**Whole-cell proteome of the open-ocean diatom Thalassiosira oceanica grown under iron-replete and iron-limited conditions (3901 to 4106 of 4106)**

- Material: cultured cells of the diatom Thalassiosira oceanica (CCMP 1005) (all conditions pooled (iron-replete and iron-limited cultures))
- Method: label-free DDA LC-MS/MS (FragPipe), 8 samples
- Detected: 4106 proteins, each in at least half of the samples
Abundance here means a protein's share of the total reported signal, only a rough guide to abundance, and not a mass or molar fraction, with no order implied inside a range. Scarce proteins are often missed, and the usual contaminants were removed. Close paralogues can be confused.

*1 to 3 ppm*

| gene name | protein id | protein |
| --- | --- | --- |
| THAOC_00349 | K3W4E4 | Uncharacterized protein |
| THAOC_00405 | K3W4D4 | DUF7495 domain-containing protein |
| THAOC_00614 | K0TK04 | Uncharacterized protein |
| THAOC_00889 | K0TEZ2 | Rad60/SUMO-like domain-containing protein |
| THAOC_01199 | K0TIT6 | Nucleotid_trans domain-containing protein |
| THAOC_01269 | K0TDZ2 | Uncharacterized protein |
| THAOC_01436 | K0TDL9 | glutathione gamma-glutamylcysteinyltransferase |
| THAOC_01554 | K0TMZ7 | Uncharacterized protein |
| THAOC_02441 | K0TFK6 | WD_REPEATS_REGION domain-containing protein |
| THAOC_02713 | K0TEM1 | ADP/ATP translocase |
| THAOC_02714 | K0TLS0 | Glycosyl transferase family 1 domain-containing protein |
| THAOC_02720 | K0T9Z1 | Protein HGH1 homolog |
| THAOC_02916 | K0TD47 | Uncharacterized protein |
| THAOC_02974 | K0TDU3 | Uncharacterized protein |
| THAOC_03016 | K0TCX6 | Uncharacterized protein |
| THAOC_03154 | K0T8V0 | Protein kinase domain-containing protein |
| THAOC_03178 | K0TPY6 | Uncharacterized protein |
| THAOC_03238 | K0TC36 | Uncharacterized protein |
| THAOC_03428 | K0TKZ0 | Uncharacterized protein |
| THAOC_03719 | K0T736 | Uncharacterized protein |
| THAOC_04109 | K0TAW5 | Bromo domain-containing protein |
| THAOC_04115 | K0TP71 | DUF7495 domain-containing protein |
| THAOC_04185 | K0TP53 | Peptidase_M41 domain-containing protein |
| THAOC_04362 | K0T8W1 | AB hydrolase-1 domain-containing protein |
| THAOC_04467 | K0TJ40 | glutamine--fructose-6-phosphate transaminase (isomerizing) |
| THAOC_04862 | K0TI75 | Arf-GAP domain-containing protein |
| THAOC_05265 | K0T619 | Protein kinase domain-containing protein |
| THAOC_05402 | K0T7B4 | GH18 domain-containing protein |
| THAOC_05418 | K0T5N5 | FAD-binding domain-containing protein |
| THAOC_05519 | K0T2N0 | Uncharacterized protein |
| THAOC_05863 | K0T1R6 | WH1 domain-containing protein |
| THAOC_06621 | K0TLI9 | Guanylate kinase-like domain-containing protein |
| THAOC_06754 | K0SZK7 | Uncharacterized protein |
| THAOC_07719 | K0TBS1 | Chitin-binding type-2 domain-containing protein |
| THAOC_07839 | K0T0R4 | Sigma 54 modulation/S30EA ribosomal protein C-terminal domain-containing protein |
| THAOC_07948 | K0T0F8 | Uncharacterized protein |
| THAOC_09048 | K0TGU6 | Uncharacterized protein |
| THAOC_09354 | K0T7S5 | Uncharacterized protein |
| THAOC_09366 | K0T7R4 | Major facilitator superfamily (MFS) profile domain-containing protein |
| THAOC_09633 | K0T772 | Uncharacterized protein |
| THAOC_09827 | K0SVG8 | Uncharacterized protein |
| THAOC_09864 | K0SRK0 | AB hydrolase-1 domain-containing protein |
| THAOC_09990 | K0T675 | RRM domain-containing protein |
| THAOC_10080 | K0TDX4 | Ribosomal RNA-processing protein 4 |
| THAOC_10339 | K0TD85 | Methyltransferase FkbM domain-containing protein |
| THAOC_10861 | K0SNW5 | N-acetyltransferase domain-containing protein |
| THAOC_10877 | K0T3M7 | PSII_Pbs31 domain-containing protein |
| THAOC_11163 | K0TBC8 | WW domain-containing protein |
| THAOC_11462 | K0SMF9 | Uncharacterized protein |
| THAOC_11679 | K0T217 | KR domain-containing protein |
| THAOC_11754 | K0T9P8 | Methyltransferase FkbM domain-containing protein |
| THAOC_11765 | K0SPK8 | ABC transporter domain-containing protein |
| THAOC_12216 | K0T8K6 | SAP domain-containing protein |
| THAOC_12269 | K0SN44 | Transcription factor CBF/NF-Y/archaeal histone domain-containing protein |
| THAOC_12783 | K0SMT5 | Carbohydrate kinase PfkB domain-containing protein |
| THAOC_13077 | K0SL03 | SKP1 component dimerisation domain-containing protein |
| THAOC_13190 | K0SLP2 | Calmodulin |
| THAOC_13957 | K0T4G1 | Peptidase M14 carboxypeptidase A domain-containing protein |
| THAOC_14007 | K0SIN8 | FAD/NAD(P)-binding domain-containing protein |
| THAOC_14167 | K0SI32 | Glutamate synthase domain-containing protein |
| THAOC_14188 | K0T3M4 | Aminomethyltransferase folate-binding domain-containing protein |
| THAOC_14243 | K0SVC4 | AB hydrolase-1 domain-containing protein |
| THAOC_14247 | K0SJ05 | Uncharacterized protein |
| THAOC_14545 | K0SHD2 | Peptide deformylase |
| THAOC_15100 | K0STA3 | Hikeshi-like domain-containing protein |
| THAOC_15451 | K0SCM3 | DUF6824 domain-containing protein |
| THAOC_15631 | K0SCC2 | Presenilin |
| THAOC_15735 | K0SF18 | Ricin B lectin domain-containing protein |
| THAOC_15788 | K0SBN3 | Beta-lactamase-related domain-containing protein |
| THAOC_15806 | K0SDR0 | Uncharacterized protein |
| THAOC_15821 | K0SZ40 | Uncharacterized protein |
| THAOC_15908 | K0SQT6 | Single-stranded DNA-binding protein |
| THAOC_16083 | K0SE91 | C3H1-type domain-containing protein |
| THAOC_16461 | K0S9R7 | Uncharacterized protein |
| THAOC_16829 | K0S8R2 | Cytidyltransferase-like domain-containing protein |
| THAOC_17374 | K0SUR7 | Uncharacterized protein |
| THAOC_17576 | K0S6X5 | Methionine aminopeptidase |
| THAOC_18314 | K0S5B5 | MHD domain-containing protein |
| THAOC_19172 | K0SHI2 | Uncharacterized protein |
| THAOC_19589 | K0S5H2 | Uncharacterized protein |
| THAOC_19782 | K0S3T9 | Uncharacterized protein |
| THAOC_19795 | K0S4Z7 | Uncharacterized protein |
| THAOC_20105 | K0SFD4 | RING-type domain-containing protein |
| THAOC_20359 | K0SEP9 | DNA polymerase V |
| THAOC_20593 | K0S1Z9 | EF-hand domain-containing protein |
| THAOC_21232 | K0RXX4 | Fungal lipase-like domain-containing protein |
| THAOC_21284 | K0RXQ3 | Golgin subfamily A member 7/ERF4 domain-containing protein |
| THAOC_21330 | K0S1A2 | HRDC domain-containing protein |
| THAOC_21347 | K0SC52 | Uncharacterized protein |
| THAOC_21353 | K0SC42 | Uncharacterized protein |
| THAOC_21561 | K0RZ49 | Helicase-associated domain-containing protein |
| THAOC_21694 | K0SBD1 | Uncharacterized protein |
| THAOC_21700 | K0RWT6 | Uncharacterized protein |
| THAOC_21791 | K0SHW6 | Rhomboid-like protein |
| THAOC_21931 | K0SAH7 | Homeobox domain-containing protein |
| THAOC_22473 | K0SFS9 | K Homology domain-containing protein |
| THAOC_22551 | K0SFJ6 | RRM domain-containing protein |
| THAOC_22753 | K0RW98 | Protein kinase domain-containing protein |
| THAOC_23355 | K0RUT7 | glutamate--cysteine ligase |
| THAOC_23367 | K0S758 | CRAL-TRIO domain-containing protein |
| THAOC_24805 | K0RNV3 | Uncharacterized protein |
| THAOC_25271 | K0RRP3 | Thiaminase-2/PQQC domain-containing protein |
| THAOC_25786 | K0RLH1 | Methyltransferase FkbM domain-containing protein |
| THAOC_25859 | K0RMY1 | RBR-type E3 ubiquitin transferase |
| THAOC_25913 | K0RMT0 | Na_Ca_ex domain-containing protein |
| THAOC_26318 | K0S5G9 | Uncharacterized protein |
| THAOC_26478 | K0RYP2 | PPIase cyclophilin-type domain-containing protein |
| THAOC_28167 | K0RJV3 | CobW C-terminal domain-containing protein |
| THAOC_28264 | K0RJK2 | MMS1_N domain-containing protein |
| THAOC_28623 | K0RZW6 | Uncharacterized protein |
| THAOC_28964 | K0RSC2 | Uncharacterized protein |
| THAOC_29190 | K0RRT8 | RxLR effector protein |
| THAOC_29347 | K0RCM5 | Uncharacterized protein |
| THAOC_29392 | K0RCH1 | Multifunctional methyltransferase subunit TRM112-like protein |
| THAOC_29634 | K0RG33 | Uncharacterized protein |
| THAOC_30475 | K0RE45 | Homoserine dehydrogenase |
| THAOC_30503 | K0RE03 | WW domain-containing protein |
| THAOC_31149 | K0R8Q4 | tyrosine--tRNA ligase |
| THAOC_31270 | K0R8I9 | Calcineurin-like phosphoesterase domain-containing protein |
| THAOC_31511 | K0RSF3 | Aspartic peptidase DDI1-type domain-containing protein |
| THAOC_31670 | K0R7L9 | Potassium channel tetramerisation-type BTB domain-containing protein |
| THAOC_31703 | K0RAS4 | Uncharacterized protein |
| THAOC_31747 | K0R8L5 | Uncharacterized protein |
| THAOC_31779 | K0RAK7 | Uncharacterized protein |
| THAOC_31898 | K0RAG2 | Calmodulin |
| THAOC_31907 | K0R768 | ribokinase |
| THAOC_31998 | K0R6Z7 | Uncharacterized protein |
| THAOC_32151 | K0RJD2 | Uncharacterized protein |
| THAOC_32182 | K0RJ81 | Phosphoglycerate mutase (2,3-diphosphoglycerate-dependent) |
| THAOC_32984 | K0RH71 | Ribosomal protein L11 C-terminal domain-containing protein |
| THAOC_33340 | K0R4B4 | Tim44 domain-containing protein |
| THAOC_33833 | K0R3H8 | Vta1/callose synthase N-terminal domain-containing protein |
| THAOC_34022 | K0R472 | Methyltranfer_dom domain-containing protein |
| THAOC_34237 | K0RDA3 | Mandelate racemase/muconate lactonizing enzyme C-terminal domain-containing protein |
| THAOC_34395 | K0R2L0 | SLATT_fungal domain-containing protein |
| THAOC_34410 | K0RCU3 | Rad50/SbcC-type AAA domain-containing protein |
| THAOC_34436 | K0RCR9 | CP12 domain-containing protein |
| THAOC_34501 | K0R3E7 | DUF7495 domain-containing protein |
| THAOC_34574 | K0R3B1 | LSM domain-containing protein |
| THAOC_34606 | K0RCE9 | Fe2OG dioxygenase domain-containing protein |
| THAOC_34630 | K0R286 | S4 RNA-binding domain-containing protein |
| THAOC_34838 | K0R2T4 | J domain-containing protein |
| THAOC_34866 | K0RBJ2 | CNNM transmembrane domain-containing protein |
| THAOC_35006 | K0R411 | HMG box domain-containing protein |
| THAOC_35048 | K0R3Z5 | Trafficking protein particle complex subunit |
| THAOC_35426 | K0RA90 | Fe2OG dioxygenase domain-containing protein |
| THAOC_35441 | K0R0W7 | Uncharacterized protein |
| THAOC_35692 | K0RGP1 | EF-hand domain-containing protein |
| THAOC_35881 | K0R9A7 | Uncharacterized protein |
| THAOC_36135 | K0R295 | VPS9 domain-containing protein |
| THAOC_36178 | K0R0P0 | AB hydrolase-1 domain-containing protein |
| THAOC_36251 | K0R248 | Guanylate cyclase domain-containing protein |
| THAOC_36528 | K0QZA8 | SEC7 domain-containing protein |
| THAOC_37265 | K0QYM1 | Uncharacterized protein |
| thiG | E7BWL5 | Thiazole synthase |

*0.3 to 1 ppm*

| gene | accession | protein |
| --- | --- | --- |
| THAOC_00282 | K3W4F6 | REJ domain-containing protein |
| THAOC_01599 | K0TD74 | Uncharacterized protein |
| THAOC_01697 | K0THP8 | Fe2OG dioxygenase domain-containing protein |
| THAOC_02696 | K0TQ79 | Rhodanese domain-containing protein |
| THAOC_03055 | K0TDQ3 | Uncharacterized protein |
| THAOC_03148 | K0TPZ2 | Nudix hydrolase domain-containing protein |
| THAOC_03423 | K0TBJ5 | Helicase-associated domain-containing protein |
| THAOC_03564 | K0TC91 | NADH:ubiquinone oxidoreductase intermediate-associated protein 30 domain-containing protein |
| THAOC_04221 | K0TAI7 | Uncharacterized protein |
| THAOC_05049 | K0T6N6 | Uncharacterized protein |
| THAOC_05064 | K0T6M5 | Uncharacterized protein |
| THAOC_05284 | K0T5Z8 | Thioredoxin domain-containing protein |
| THAOC_05475 | K0TMS5 | Uncharacterized protein |
| THAOC_05896 | K0T1N3 | Uncharacterized protein |
| THAOC_05955 | K0T1I2 | CMP/dCMP-type deaminase domain-containing protein |
| THAOC_06163 | K0TFG8 | Uncharacterized protein |
| THAOC_06630 | K0TEG8 | Uncharacterized protein |
| THAOC_07100 | K0TD84 | MYND-type domain-containing protein |
| THAOC_07808 | K0SWM8 | SET domain-containing protein |
| THAOC_08936 | K0TH50 | Helicase C-terminal domain-containing protein |
| THAOC_09181 | K0SX73 | Uncharacterized protein |
| THAOC_09475 | K0SV34 | Uncharacterized protein |
| THAOC_09484 | K0SSI8 | ABC transporter domain-containing protein |
| THAOC_10369 | K0SQ68 | Uncharacterized protein |
| THAOC_11079 | K0SNI5 | Ribosome recycling factor domain-containing protein |
| THAOC_11561 | K0T288 | Uncharacterized protein |
| THAOC_11934 | K0T1C7 | Uncharacterized protein |
| THAOC_12158 | K0SNC5 | Uncharacterized protein |
| THAOC_12806 | K0T777 | FAD-binding PCMH-type domain-containing protein |
| THAOC_12873 | K0SJ52 | BZIP domain-containing protein |
| THAOC_13932 | K0SW94 | Sphingomyelin synthase-like domain-containing protein |
| THAOC_14140 | K0SJD1 | Ammonium_transp domain-containing protein |
| THAOC_15829 | K0SR17 | Nucleolar complex protein 2 homolog |
| THAOC_16219 | K0SCQ1 | ABC transmembrane type-1 domain-containing protein |
| THAOC_16401 | K0SDD5 | Uncharacterized protein |
| THAOC_16568 | K0SBV9 | Helicase C-terminal domain-containing protein |
| THAOC_17417 | K0S9N2 | EF-hand domain-containing protein |
| THAOC_17833 | K0SL27 | Peptidase S54 rhomboid domain-containing protein |
| THAOC_20034 | K0S4I0 | GPI inositol-deacylase |
| THAOC_22877 | K0S8C0 | Alpha-type protein kinase domain-containing protein |
| THAOC_22887 | K0RVW2 | Uncharacterized protein |
| THAOC_23579 | K0RRR0 | Peptidase S9 prolyl oligopeptidase catalytic domain-containing protein |
| THAOC_30964 | K0RAA0 | Uncharacterized protein |
| THAOC_32287 | K0R7H6 | Uncharacterized protein |
| THAOC_34149 | K0R5P0 | Uncharacterized protein |
| THAOC_35704 | K0R303 | Protein kinase domain-containing protein |
| THAOC_36125 | K0RFE7 | N-acetyltransferase domain-containing protein |
| THAOC_37395 | K0RC49 | Uncharacterized protein |
| THAOC_37439 | K0R605 | Uncharacterized protein |
| THAOC_37508 | K0R5V5 | Uncharacterized protein |

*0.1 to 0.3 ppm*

| gene | protein id | name |
| --- | --- | --- |
| THAOC_28088 | K0RUU4 | SPX domain-containing protein |